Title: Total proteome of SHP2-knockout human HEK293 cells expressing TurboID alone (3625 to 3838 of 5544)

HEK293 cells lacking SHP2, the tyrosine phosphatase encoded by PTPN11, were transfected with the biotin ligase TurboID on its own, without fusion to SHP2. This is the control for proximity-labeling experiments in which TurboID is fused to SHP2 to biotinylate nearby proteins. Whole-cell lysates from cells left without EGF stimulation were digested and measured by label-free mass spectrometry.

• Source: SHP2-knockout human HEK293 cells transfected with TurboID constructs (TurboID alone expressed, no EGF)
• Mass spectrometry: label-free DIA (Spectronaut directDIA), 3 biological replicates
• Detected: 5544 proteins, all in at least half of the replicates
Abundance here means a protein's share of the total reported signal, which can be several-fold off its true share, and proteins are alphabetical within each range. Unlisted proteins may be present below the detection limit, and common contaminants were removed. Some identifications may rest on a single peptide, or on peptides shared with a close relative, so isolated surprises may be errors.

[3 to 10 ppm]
Gene name,Protein name
AACS,Acetoacetyl-CoA synthetase
ABL2,Tyrosine-protein kinase ABL2
ABR,Active breakpoint cluster region-related protein
ACSS2,"Acetyl-coenzyme A synthetase, cytoplasmic"
ADAM17,Disintegrin and metalloproteinase domain-containing protein 17
ADAM9,Disintegrin and metalloproteinase domain-containing protein 9
ADD2,Beta-adducin
AGRN,Agrin
APP,Amyloid-beta precursor protein
ARFIP1,Arfaptin-1
ARFIP2,Arfaptin-2
ARHGAP17,Rho GTPase-activating protein 17
ARHGEF1,Rho guanine nucleotide exchange factor 1
ARHGEF2,Rho guanine nucleotide exchange factor 2
ARID1B,AT-rich interactive domain-containing protein 1B
ARV1,Protein ARV1
ASPSCR1,Tether containing UBX domain for GLUT4
ATAD5,ATPase family AAA domain-containing protein 5
ATF7IP,Activating transcription factor 7-interacting protein 1
AUP1,Lipid droplet-regulating VLDL assembly factor AUP1
AURKB,Aurora kinase B
B4GAT1,"Beta-1,4-glucuronyltransferase 1"
BROX,BRO1 domain-containing protein BROX
C1orf52,UPF0690 protein C1orf52
CADM1,Cell adhesion molecule 1
CASP8,Caspase-8
CAST,Calpastatin
CC2D1B,Coiled-coil and C2 domain-containing protein 1B
CCDC88A,Girdin
CCNL1,Cyclin-L1
CDKAL1,Threonylcarbamoyladenosine tRNA methylthiotransferase
CEP170,Centrosomal protein of 170 kDa
CFAP36,Cilia- and flagella-associated protein 36
CFDP1,Craniofacial development protein 1
CHAF1B,Chromatin assembly factor 1 subunit B
CLASP2,CLIP-associating protein 2
CLU,Clusterin
COG3,Conserved oligomeric Golgi complex subunit 3
COG8,Conserved oligomeric Golgi complex subunit 8
COQ3,"Ubiquinone biosynthesis O-methyltransferase, mitochondrial"
CREBBP,CREB-binding protein
CSNK1E,Casein kinase I isoform epsilon
CYBC1,Cytochrome b-245 chaperone 1
CYP20A1,Cytochrome P450 20A1
DCLK1,Serine/threonine-protein kinase DCLK1
DGKA,Diacylglycerol kinase alpha
DHRS13,Dehydrogenase/reductase SDR family member 13
DNAAF10,Dynein axonemal assembly factor 10
DPY30,Protein dpy-30 homolog
DYNC2LI1,Cytoplasmic dynein 2 light intermediate chain 1
EFNB1,Ephrin-B1
ELF2,ETS-related transcription factor Elf-2
ELP3,Elongator complex protein 3
EP400,E1A-binding protein p400
EPHA2,Ephrin type-A receptor 2
EPHB4,Ephrin type-B receptor 4
EYA3,Protein phosphatase EYA3
FAM241A,Uncharacterized protein FAM241A
FAM91A1,Protein FAM91A1
FAR1,Fatty acyl-CoA reductase 1
FASTKD5,"FAST kinase domain-containing protein 5, mitochondrial"
FERMT2,Fermitin family homolog 2
FHL3,Four and a half LIM domains protein 3
FHOD1,FH1/FH2 domain-containing protein 1
FNDC3A,Fibronectin type-III domain-containing protein 3A
FOXK1,Forkhead box protein K1
GCSH,"Glycine cleavage system H protein, mitochondrial"
GNB1L,Guanine nucleotide-binding protein subunit beta-like protein 1
GNPAT,Dihydroxyacetone phosphate acyltransferase
GOLGA3,Golgin subfamily A member 3
GOLGA4,Golgin subfamily A member 4
GTPBP10,GTP-binding protein 10
H6PD,GDH/6PGL endoplasmic bifunctional protein
HAUS5,HAUS augmin-like complex subunit 5
HAUS6,HAUS augmin-like complex subunit 6
HDAC6,Protein deacetylase HDAC6
HDHD2,Haloacid dehalogenase-like hydrolase domain-containing protein 2
HEATR5B,HEAT repeat-containing protein 5B
HECTD3,E3 ubiquitin-protein ligase HECTD3
HMG20A,High mobility group protein 20A
HS1BP3,HCLS1-binding protein 3
HSD17B11,Estradiol 17-beta-dehydrogenase 11
HTT,Huntingtin
IGF1R,Insulin-like growth factor 1 receptor
INPP4A,Inositol polyphosphate-4-phosphatase type I A
INTS9,Integrator complex subunit 9
IRGQ,Immunity-related GTPase family Q protein
ISCA1,"Iron-sulfur cluster assembly 1 homolog, mitochondrial"
ITGA2,Integrin alpha-2
ITGA6,Integrin alpha-6
ITGB5,Integrin beta-5
KIF21A,Kinesin-like protein KIF21A
KIF5C,Kinesin heavy chain isoform 5C
LAMB2,Laminin subunit beta-2
LARP4B,La-related protein 4B
LDB1,LIM domain-binding protein 1
LIMS1,LIM and senescent cell antigen-like-containing domain protein 1
LNPEP,Leucyl-cystinyl aminopeptidase
MACROH2A1,Core histone macro-H2A.1
MAP3K7,Mitogen-activated protein kinase kinase kinase 7
MCM3AP,Germinal-center associated nuclear protein
MED11,Mediator of RNA polymerase II transcription subunit 11
MED4,Mediator of RNA polymerase II transcription subunit 4
METTL2B,tRNA N(3)-cytidine methyltransferase METTL2B
MGST1,Microsomal glutathione S-transferase 1
MPLKIP,M-phase-specific PLK1-interacting protein
MRM3,"rRNA methyltransferase 3, mitochondrial"
MTX3,Metaxin-3
NADSYN1,Glutamine-dependent NAD(+) synthetase
NAT14,Probable N-acetyltransferase 14
NDE1,Nuclear distribution protein nudE homolog 1
NEO1,Neogenin
NOP14,Nucleolar protein 14
NOS1AP,Carboxyl-terminal PDZ ligand of neuronal nitric oxide synthase protein
NTHL1,Endonuclease III-like protein 1
NUB1,NEDD8 ultimate buster 1
NXT1,NTF2-related export protein 1
ODR4,Protein odr-4 homolog
OGFOD3,2-oxoglutarate and iron-dependent oxygenase domain-containing protein 3
ORC4,Origin recognition complex subunit 4
PAAF1,Proteasomal ATPase-associated factor 1
PALM2AKAP2,PALM2-AKAP2 fusion protein
PCID2,PCI domain-containing protein 2
PCLAF,PCNA-associated factor
PDK2,"[Pyruvate dehydrogenase (acetyl-transferring)] kinase isozyme 2, mitochondrial"
PEMT,Phosphatidylethanolamine N-methyltransferase
PEPD,Xaa-Pro dipeptidase
PEX19/DCAF8,Peroxisomal biogenesis factor 19
PEX3,Peroxisomal biogenesis factor 3
PFDN1,Prefoldin subunit 1
PGM2L1,"Glucose 1,6-bisphosphate synthase"
PHC3,Polyhomeotic-like protein 3
PKP2,Plakophilin-2
PLA2G4A,Cytosolic phospholipase A2
PLBD2,Putative phospholipase B-like 2
POLR3A,DNA-directed RNA polymerase III subunit RPC1
POLR3B,DNA-directed RNA polymerase III subunit RPC2
POLR3E,DNA-directed RNA polymerase III subunit RPC5
PPP1R11,E3 ubiquitin-protein ligase PPP1R11
PPTC7,Protein phosphatase PTC7 homolog
PRMT3,Protein arginine N-methyltransferase 3
PUM3,Pumilio homolog 3
PWP1,Periodic tryptophan protein 1 homolog
QPCTL,Glutaminyl-peptide cyclotransferase-like protein
RAB12,Ras-related protein Rab-12
RAB23,Ras-related protein Rab-23
RAB3B,Ras-related protein Rab-3B
RBM22,Pre-mRNA-splicing factor RBM22
REEP4,Receptor expression-enhancing protein 4
RFTN1,Raftlin
RNASET2,Ribonuclease T2
RNF113A,E3 ubiquitin-protein ligase RNF113A
RPTOR,Regulatory-associated protein of mTOR
RRP9,U3 small nucleolar RNA-interacting protein 2
RSBN1,Lysine-specific demethylase 9
RTN4IP1,"NAD(P)H oxidoreductase RTN4IP1, mitochondrial"
SAP130,Histone deacetylase complex subunit SAP130
SCAF11,Protein SCAF11
SCD,Stearoyl-CoA desaturase
SERINC1,Serine incorporator 1
SESN2,Sestrin-2
SLC16A3,Monocarboxylate transporter 4
SLC25A21,Mitochondrial 2-oxodicarboxylate carrier
SLC33A1,Acetyl-coenzyme A transporter 1
SLC35A1,CMP-sialic acid transporter
SLC35E1,Solute carrier family 35 member E1
SLC37A4,Glucose-6-phosphate exchanger SLC37A4
SLC44A1,Choline transporter-like protein 1
SLC67A1,Solute carrier family 67 member A1
SMARCD3,SWI/SNF-related matrix-associated actin-dependent regulator of chromatin subfamily D member 3
SMIM12,Small integral membrane protein 12
SNF8,Vacuolar-sorting protein SNF8
SORT1,Sortilin
STAT2,Signal transducer and activator of transcription 2
STK33,Serine/threonine-protein kinase 33
STK38,Serine/threonine-protein kinase 38
STRBP,Spermatid perinuclear RNA-binding protein
STX2,Syntaxin-2
TAF6L,TAF6-like RNA polymerase II p300/CBP-associated factor-associated factor 65 kDa subunit 6L
TBC1D5,TBC1 domain family member 5
TBC1D8B,TBC1 domain family member 8B
TBC1D9B,TBC1 domain family member 9B
TFAP4,Transcription factor AP-4
TGOLN2,Trans-Golgi network integral membrane protein 2
TMEM179B,Transmembrane protein 179B
TMEM258,Dolichyl-diphosphooligosaccharide--protein glycosyltransferase subunit TMEM258
TMEM263,Transmembrane protein 263
TMEM9,Proton-transporting V-type ATPase complex assembly regulator TMEM9
TMLHE,"Trimethyllysine dioxygenase, mitochondrial"
TMT1B,Thiol S-methyltransferase TMT1B
TONSL,Tonsoku-like protein
TOP3A,DNA topoisomerase 3-alpha
TP53BP2,Apoptosis-stimulating of p53 protein 2
TRAFD1,TRAF-type zinc finger domain-containing protein 1
TRIM47,E3 ubiquitin-protein ligase TRIM47
TRPS1,Zinc finger transcription factor Trps1
TSC2,Tuberin
TSPAN7,Tetraspanin-7
TTC4,Tetratricopeptide repeat protein 4
UACA,Uveal autoantigen with coiled-coil domains and ankyrin repeats
UBE2E1,Ubiquitin-conjugating enzyme E2 E1
UBE2E2,Ubiquitin-conjugating enzyme E2 E2
UBE2Q1,Ubiquitin-conjugating enzyme E2 Q1
UBR1,E3 ubiquitin-protein ligase UBR1
VCPIP1,Deubiquitinating protein VCPIP1
VKORC1L1,Vitamin K epoxide reductase complex subunit 1-like protein 1
VPS50,Syndetin
WIPI2,WD repeat domain phosphoinositide-interacting protein 2
XPNPEP3,Xaa-Pro aminopeptidase 3
XXYLT1,Xyloside xylosyltransferase 1
YBEY,Endoribonuclease YbeY
ZCCHC3,Zinc finger CCHC domain-containing protein 3
ZHX1,Zinc fingers and homeoboxes protein 1
ZZEF1,Zinc finger ZZ-type and EF-hand domain-containing protein 1